## PFDN6, Prefoldin subunit 6 in Chlorocebus sabaeus

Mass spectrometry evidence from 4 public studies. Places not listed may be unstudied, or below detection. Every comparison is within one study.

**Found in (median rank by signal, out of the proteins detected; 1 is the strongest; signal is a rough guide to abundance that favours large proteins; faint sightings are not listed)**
- Vero E6 cells: #720 of 5100 (2 studies, 660 to 780)
- Vero E6 cells (Chlorocebus sabaeus with Severe acute respiratory syndrome coronavirus 2): #710 of 4300 (3 studies, 590 to 790)
- COS-7 cells: #1100 of 7900 (1 study)